# Yy1 (Transcriptional repressor protein YY1) in Mus musculus [Q00899]

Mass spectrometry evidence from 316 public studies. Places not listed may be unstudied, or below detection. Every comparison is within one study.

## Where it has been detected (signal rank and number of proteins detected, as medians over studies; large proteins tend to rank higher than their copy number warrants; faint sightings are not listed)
blood progenitor cells: #1000 of 8300 (1 study)
naive CD8+ T cells: #930 of 4700 (2 studies, 820 to 1000)
thymus: #1300 of 7800 (3 studies, 1100 to 1300)
hematopoietic progenitor cells: #1200 of 6600 (1 study)
colon epithelium (Mus musculus with Citrobacter rodentium): #1300 of 6300 (1 study)
B cells: #1300 of 6000 (3 studies, 560 to 2100)
CD4+ T cells: #1300 of 6600 (8 studies, middle half 1100 to 1600)
preMegE bone marrow progenitors: #1100 of 4200 (1 study)
blood basophils: #1000 of 3700 (1 study)
gonadal white adipocytes: #1500 of 7600 (1 study)
leukemia stem cells: #1400 of 6100 (2 studies, 730 to 2100)
hematopoietic stem cells: #1300 of 4900 (2 studies, 720 to 1800)
T cells: #1500 of 6800 (2 studies, 1400 to 1600)
B16-F10 cells: #1600 of 7400 (1 study)
spleen B cells: #1500 of 5900 (2 studies, 1400 to 1600)
BMA3.1A7 cells: #1500 of 5500 (1 study)
naive CD4+ T cells: #1200 of 3100 (3 studies, 830 to 1400)
AML cells: #1600 of 5600 (1 study)
embryo head: #1800 of 7400 (1 study)
muscle stem cells: #1600 of 5900 (2 studies, 1300 to 2000)
bone marrow pro/pre-B cells: #1400 of 4200 (1 study)
MH22a cells: #1800 of 6300 (1 study)
CD8+ T cells: #1800 of 6700 (12 studies, middle half 1500 to 1900)
marginal zone B cells: #1600 of 4900 (1 study)
splenic marginal zone B cells: #1600 of 4900 (1 study)
preCFU-E bone marrow progenitors: #1500 of 4400 (1 study)
forebrain excitatory neurons: #1600 of 4700 (1 study)
pluripotent stem cells: #1900 of 7000 (1 study)
glomerular endothelial cells: #1500 of 4000 (1 study)
Hoxb8 progenitor cells: #1600 of 4800 (1 study)
activated B cells: #2100 of 7800 (2 studies, 1700 to 2400)
Ba/F3 cells: #1700 of 5300 (2 studies, 1600 to 1800)
fetal liver HSPCs: #1400 of 3800 (1 study)
colon epithelial cells: #2000 of 7300 (2 studies, 1800 to 2300)
E0771 cells: #1800 of 6000 (1 study)
J774A.1 cells: #1800 of 5900 (1 study)
lymph node T cells: #2000 of 7000 (1 study)
ML-1 cells: #2000 of 7000 (1 study)
spinal cord macrophages: #2300 of 8400 (1 study)
femur: #2000 of 6200 (1 study)
lineage-negative bone marrow cells: #1600 of 4000 (1 study)
testis: #2400 of 8600 (3 studies, 1400 to 3000)
pancreatic epithelial cells: #1900 of 5400 (1 study)
microglia: #2100 of 6700 (6 studies, 1100 to 2700)
intestinal crypts: #1600 of 3800 (2 studies, 1100 to 2100)
RAW264.7 cells: #1900 of 5300 (3 studies, 980 to 2300)
subcutaneous adipose tissue: #2500 of 8700 (1 study)
spinal cord neural stem cells: #2000 of 5400 (1 study)
N9 microglia: #2200 of 6300 (1 study)
forearm bone: #2200 of 6400 (1 study)
immortalized bone marrow-derived macrophages: #1800 of 4300 (4 studies, 1300 to 2900)
visceral adipose tissue: #2500 of 8700 (1 study)
pelvis: #2200 of 6100 (1 study)
spleen: #2300 of 7000 (10 studies, middle half 2100 to 3400)
bone marrow neutrophils: #1900 of 4200 (1 study)
splenic red pulp macrophages: #2300 of 6400 (1 study)
anterior presomitic mesoderm: #2500 of 7500 (1 study)
neuroblastoma tumor: #2600 of 8200 (2 studies, 2200 to 3100)
bone marrow inflammatory monocytes: #2400 of 6700 (1 study)
peritoneal exudate cells: #2000 of 4700 (1 study)
posterior presomitic mesoderm: #2500 of 7400 (1 study)
embryonic stem cells: #2100 of 5100 (20 studies, middle half 1700 to 2600)
cortical GFP-negative cells: #1800 of 3900 (2 studies, 1600 to 2100)
retina: #2000 of 4500 (9 studies, middle half 1700 to 2100)
Th2 cells: #2500 of 7200 (2 studies, 2100 to 2900)
mIMCD-3 cells: #2100 of 4700 (1 study)
Hoxb8-FL cells: #1600 of 2600 (1 study)
pancreatic cancer organoids: #2200 of 5100 (1 study)
B16 cells: #2300 of 5600 (1 study)
T-cell blasts: #2000 of 4100 (1 study)
natural killer cells: #2100 of 4600 (2 studies, 1500 to 2700)
somites: #2700 of 7500 (1 study)
IMG microglial cells: #2700 of 7700 (2 studies, 2000 to 3500)
brain endothelial cells: #2200 of 5200 (2 studies, 1100 to 3300)
mesangial cells: #1800 of 3500 (1 study)
cytotoxic T cells: #2500 of 6600 (5 studies, 2300 to 2900)
peritoneal macrophages: #2600 of 6800 (1 study)
calvaria: #2100 of 4600 (1 study)
glomerulus: #2300 of 5100 (4 studies, 1200 to 3800)
pre-B cells: #1700 of 3000 (2 studies, 1700 to 1800)
NIH-3T3 cells: #2500 of 6200 (4 studies, 1800 to 3300)
small cell lung cancer cells: #2500 of 5700 (1 study)
Neuro-2a cells: #1900 of 3500 (1 study)
small intestine: #2300 of 5200 (1 study)
LLC cells: #2400 of 5500 (1 study)
embryonic cerebral cortex: #2600 of 6200 (2 studies, 1700 to 3500)
induced regulatory T cells: #2000 of 3800 (1 study)
fibroblasts: #3000 of 7900 (1 study)
neural stem cells: #2100 of 4000 (3 studies, 1900 to 2800)
spinal cord stem cell cultures: #2400 of 4900 (1 study)
liver-recruited macrophages: #2300 of 4600 (1 study)
mast cells: #2800 of 6600 (1 study)
bone marrow monocytes: #2200 of 4100 (1 study)
hepatoma cells: #3200 of 8600 (1 study)
activated CD4+ T cells: #2400 of 4600 (2 studies, 1900 to 2900)
γδT17 cells: #2800 of 6100 (1 study)
hepatocytes: #2900 of 6600 (3 studies, 2200 to 3300)
gastruloids: #2500 of 5000 (1 study)
bone marrow: #3100 of 7600 (2 studies, 2600 to 3700)
blastocyst: #2400 of 4400 (3 studies, 1300 to 2700)
peritoneal mast cells: #2500 of 4700 (1 study)
lung adenocarcinoma cells: #2700 of 5500 (1 study)
MutuDC cells: #3000 of 6400 (1 study)
lung neutrophils: #2400 of 4200 (1 study)
Hoxb8-derived neutrophils: #2300 of 3900 (1 study)
ovary: #3100 of 6900 (2 studies, 3000 to 3300)
embryo: #2900 of 5700 (1 study)
tenocytes: #3000 of 6200 (1 study)
blood myeloid cells: #3000 of 6000 (1 study)
sublingual gland: #2400 of 3900 (1 study)
glomeruli: #3800 of 9700 (1 study)
NSC-34 cells: #3100 of 6300 (1 study)
intestinal epithelial cells: #3300 of 7300 (1 study)
kidney tubules: #3100 of 6100 (2 studies, 2800 to 3500)
midbrain: #2900 of 5100 (1 study)
liver: #3100 of 5900 (26 studies, middle half 2600 to 3900)
liver endothelial cells: #2600 of 4100 (1 study)
gastric epithelial cells: #2700 of 4400 (1 study)
neural retina: #3200 of 6200 (2 studies, 1700 to 4700)
macrophages: #3000 of 5500 (2 studies, 3000 to 3100)
CGR8 cells: #3200 of 6000 (1 study)
intestine: #3600 of 7600 (3 studies, 1900 to 4200)
cardiac outflow tract: #3200 of 6200 (1 study)
round spermatids: #3200 of 6100 (2 studies, 3100 to 3400)
cerebellum: #3500 of 6900 (3 studies, 3300 to 4300)
head: #3200 of 5800 (1 study)
colon: #3800 of 8200 (4 studies, 2900 to 4800)
cultured microglia: #3500 of 7000 (1 study)
lung: #3500 of 7000 (9 studies, middle half 3000 to 4000)
retinal progenitor cells: #3000 of 4700 (1 study)
preosteoclasts: #3200 of 5600 (1 study)
heart: #2900 of 4500 (4 studies, 2700 to 4000)
Hepa 1-6 cells: #3400 of 6100 (2 studies, 2600 to 4200)
thoracic aorta: #3900 of 7900 (1 study)
intestinal organoids: #3200 of 5300 (2 studies)
astrocytes: #3600 of 6800 (2 studies, 2800 to 4500)
cardiomyocytes: #3400 of 5800 (2 studies, 2800 to 3900)
pancreatic islets: #4100 of 8400 (3 studies, 3000 to 5300)
epididymal white adipose tissue: #3100 of 4800 (1 study)
heart left ventricle: #2900 of 4200 (1 study)
spermatocytes: #3800 of 7000 (1 study)
C2C12 cells: #3500 of 6100 (2 studies, 3300 to 3700)
BV-2 cells: #3500 of 6200 (3 studies, 2100 to 4200)
bone marrow-derived macrophages: #3600 of 6200 (5 studies, 1800 to 4200)
brown adipose tissue: #3500 of 6100 (3 studies, 2400 to 3900)
kidney: #3700 of 6700 (11 studies, middle half 3100 to 4200)
immortalized macrophages: #3200 of 4900 (1 study)
MEF cells: #3300 of 5100 (1 study)
cortical neurons: #3800 of 6900 (3 studies, 2100 to 4900)
Paneth cells (Mus musculus with Salmonella enterica): #3200 of 4600 (1 study)
spermatogonia: #3600 of 5900 (2 studies, 2600 to 4600)
lung fibroblasts: #3900 of 7100 (1 study)
podocytes: #3500 of 5500 (2 studies, 2000 to 5000)
cortical astrocytes: #3800 of 6500 (1 study)
Paneth cells: #3200 of 4600 (1 study)
pancreatic cancer cells: #4000 of 7100 (1 study)
proximal colon: #3700 of 5900 (1 study)
pancreas: #4100 of 7400 (2 studies, 3600 to 4600)
striatum: #4000 of 7000 (2 studies, 3000 to 5000)
embryonic fibroblasts: #4000 of 6800 (9 studies, middle half 3400 to 4200)
soleus muscle: #3300 of 4800 (1 study)
ileum: #3800 of 6100 (1 study)
distal colon: #3800 of 6000 (1 study)
hypothalamus: #3900 of 6000 (1 study)
primary neurons: #4900 of 9200 (1 study)
brain: #4600 of 7600 (10 studies, middle half 3500 to 4700)
gonadal adipose tissue: #4300 of 6400 (1 study)
stomach: #4700 of 7700 (3 studies, 3500 to 4900)
large intestine: #4600 of 7300 (1 study)
cerebral cortex: #4300 of 6300 (3 studies, 1100 to 4400)
kidney glomerulus: #5300 of 8800 (1 study)
hippocampus: #5600 of 8400 (1 study)

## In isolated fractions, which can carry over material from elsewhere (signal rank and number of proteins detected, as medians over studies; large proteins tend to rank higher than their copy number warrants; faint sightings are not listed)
embryonic stem cells, nuclear extract: #520 of 3200 (2 studies, 470 to 560)
liver, pericentric heterochromatin: #480 of 2100 (1 study)
embryonic stem cells, chromatin: #670 of 3400 (6 studies, 560 to 940)
pachytene/diplotene/diakinesis spermatocytes, chromatin: #570 of 2000 (1 study)
embryonic stem cells, mitotic chromosomes: #720 of 3100 (1 study)
embryonic stem cells, nucleus: #890 of 4200 (3 studies, 660 to 1000)
brain, pericentric heterochromatin: #750 of 2800 (1 study)
pluripotent stem cells, chromatin: #1100 of 5600 (1 study)
kidney, nuclear extract: #1900 of 7200 (1 study)

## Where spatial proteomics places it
nucleus: kidney, liver
nuclear chromatin: E14TG2a cells
chromatin: E14TG2a cells

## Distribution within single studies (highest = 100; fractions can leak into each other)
thymus 100, spleen 47, lung 5
blastocyst 100, morula 92, 8-cell embryo 50, 4-cell embryo 25, down to late 2-cell embryo 13
microglia 100, BV-2 cells 13, cultured microglia 12
small intestine 100, heart 87, bone marrow 55, lung 52, down to brain 33
fractions of neural stem cells: nucleus 100, whole 29, cytosol 11

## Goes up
blastocyst vs full-grown oocyte — blastocysts from C57BL/6J female x PWK/PhJ male mice, cultured in vitro from 8-cell embryos vs full-grown oocytes of C57BL/6J female mice — quantified only in Blastocyst (n=2)
DSS colitis day 80 vs healthy — decellularized extracellular matrix of colon from mice — 2-fold (n=5)
Lonp1 siRNA knockdown vs non-targeting siRNA, both in Clpp knockout cells — immortalized mouse embryonic fibroblasts — quantified only in CLPP KO + LONP1 KD (n=3)
late 2-cell embryo vs late 1-cell embryo — mouse oocytes and preimplantation embryos — quantified only in late 2-cell (n=3)
low arginine vs normal arginine medium, both with DMSO — mouse MBEC4 brain microvascular endothelial cells — 1.5-fold (n=3)
low arginine vs normal arginine medium, both with GCN2iB — mouse MBEC4 brain microvascular endothelial cells — 1.8-fold (n=3)

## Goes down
LPS + IL-4 stimulation vs naive — primary B cells from mouse lymph nodes, activated in culture — 1.9-fold (n=3)
activated vs naive — primary B cells from mouse lymph nodes — 1.5-fold (n=3)
LPS and IL-4 (24 h) vs naive — CD19+ B cells sorted from lymph nodes of adult C57BL/6 mice — 1.5-fold (n=3)
anti-IgM + anti-CD40 (40 h) vs naive — B cells purified from lymph nodes of adult C57BL/6 mice — 1.6-fold (n=3)
anti-IgM + anti-CD40 + IL-4 (40 h) vs naive — B cells purified from lymph nodes of adult C57BL/6 mice — 1.6-fold (n=3)
anti-IgM + IL-4 (40 h) vs naive — B cells purified from lymph nodes of adult C57BL/6 mice — 1.5-fold (n=3)
Compound 27 Elovl1 inhibitor (7 days) vs vehicle — membrane fraction of bone marrow cells from INR leukemic mice co-cultured with bone marrow endothelial cells — 2.5-fold (n=3)
CD3/CD28 stimulation for 48 h vs not stimulated, Foxk1 knockout — CD8+ T cells from wild-type mice — 1.7-fold (n=4)
day 4 neutrophils vs day 0 progenitors, control cells — neutrophils differentiated from mouse Hoxb8 cells for 4 days vs mouse Hoxb8 cell-derived progenitors, before differentiation — 1.8-fold (n=3)
32 °C vs 37 °C, both in 350 mOsm/l medium — quiescent primary lung fibroblasts from mice, grown to confluence in culture — 1.6-fold (n=2)
Mettl9 knockout vs wild type — neural stem cells differentiated in culture from mouse E14 embryonic stem cells — 1.5-fold (n=3)
24 h 2D culture of primary hepatocytes vs whole liver — primary hepatocytes isolated from liver of adult male C57BL/6NTac mice and 2D-cultured vs liver of adult male C57BL/6NTac mice — 1.7-fold (n=8)

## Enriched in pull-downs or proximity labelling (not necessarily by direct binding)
wild-type Emu enhancer bait vs Emu enhancer with reversed CORE sequence bait — DNA pull-downs from nuclear extracts of mouse 38B9 pre-B lymphoma cells — 4.6-fold (n=6)
HA-IKZF1 wild-type pull-down vs control cells pull-down — anti-HA pull-downs from mouse B3 pre-B cells — 13-fold (n=3)
anti-PER2 immunoprecipitation vs IgG control, wild-type extract — immunoprecipitates from liver nuclear extracts of mice — 3.4-fold (n=2)
anti-PER2 immunoprecipitation from wild-type vs Per1/2 knockout extract — immunoprecipitates from liver nuclear extracts of mice — 3.7-fold (n=2)
BMAL1 pull-down vs IgG control, with benzonase — benzonase-treated chromatin immunoprecipitates from formaldehyde-crosslinked liver of C57BL/6N mice — 2-fold (n=4)
GST-Zfp697 pull-down vs GST alone — GST pull-downs from nuclear extracts of livers of adult male C57BL/6N mice — quantified only in GST-Zfp697 (n=3)

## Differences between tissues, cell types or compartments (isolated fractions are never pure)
CD11b-high vs CD11b-low precursors, both from control mice — Mus musculus bone marrow monocytes — 1.5-fold lower (n=4)
nuclear extract vs cytosolic fraction — fractions of E14 mouse embryonic stem cells — quantified only in Nuclear extract (n=2)
mesangial cells vs endothelial cells — Mus musculus — 1.7-fold lower (n=5)
nucleus vs whole cell input — mouse neural stem cells — 3.5-fold higher (n=4)
nucleus vs cytosol — mouse neural stem cells — 9.2-fold higher (n=4)
podocytes vs endothelial cells — Mus musculus — 1.8-fold lower (n=5)
preCFU-E vs preMegE, both wild type — Mus musculus — 1.7-fold lower (n=3)
outer nuclear layer vs photoreceptor segments, in control mice — Mus musculus — 11-fold higher (n=6)
CD8+ vs CD4+ T-cell blast lysate — Mus musculus T-cell blasts — 2.8-fold lower (n=3)
thymus vs spleen — Mus musculus — 1.9-fold higher (n=3)

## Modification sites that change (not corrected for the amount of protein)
S120 phosphorylation (Q00899): chronic insulin vs untreated, both insulin-stimulated — mouse 3T3-L1 adipocytes differentiated in culture — 2.1-fold higher (n=4)
S120 phosphorylation (Q00899): dexamethasone vs untreated, both insulin-stimulated — mouse 3T3-L1 adipocytes differentiated in culture — 1.6-fold higher (n=4)
S184 phosphorylation (Q00899): JAK2 V617F vs wild-type JAK2, both untreated — mouse Ba/F3 pro-B cells expressing JAK2 — quantified only in V617F untreated (n=4)
S184 phosphorylation (Q00899): ruxolitinib and EPO vs EPO alone, wild-type JAK2 — mouse Ba/F3 pro-B cells expressing JAK2 — 3.3-fold lower (n=4)
S247 phosphorylation (Q00899): quizartinib (24 h) vs untreated — mouse Ba/F3 cells expressing FLT3-ITD with the insertion in the juxtamembrane domain — 1.6-fold higher (n=4)